SPMS, Spermine synthase, Arabidopsis thaliana

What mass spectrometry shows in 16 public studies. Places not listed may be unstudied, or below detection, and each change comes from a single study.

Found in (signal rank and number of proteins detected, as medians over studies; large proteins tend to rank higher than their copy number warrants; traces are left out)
- root  #1600 of 6600 (5 studies, 1300 to 2700)
- shoot  #1600 of 6100 (2 studies, 1400 to 1800)
- mature pollen  #2000 of 3700 (1 study)
- seed  #3100 of 7800 (1 study)
- seedling  #3000 of 5800 (5 studies, 2300 to 3700)
- cell suspension culture  #3000 of 4800 (1 study)

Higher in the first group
- Cvi-0 vs Col-0, imbibed seeds, monosomal fraction — seeds of Arabidopsis thaliana accession Cvi-0 vs seeds of Arabidopsis thaliana accession Col-0 — 2-fold (n=3)
- Cvi-0 vs Col-0, imbibed seeds, polysomal fraction — seeds of Arabidopsis thaliana accession Cvi-0 vs seeds of Arabidopsis thaliana accession Col-0 — 1.9-fold (n=3)
- gun1-101 clpc1 double mutant (20 days) vs wild type (11 days) — seedlings of Arabidopsis thaliana Col-0 — 2.1-fold (n=3)
- nitrogen starvation vs control with nitrogen — Arabidopsis thaliana Col-0 plants — 1.5-fold (n=4)
- nitrogen starvation vs control with nitrogen, in atg5 knockout — Arabidopsis thaliana plants — 1.5-fold (n=4)
- nitrogen starvation vs control with nitrogen, in atg7 knockout — Arabidopsis thaliana plants — 1.9-fold (n=4)

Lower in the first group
- pNHP2 line vs wild type — leaves of 28-day-old Arabidopsis thaliana plants — 1.6-fold (n=3)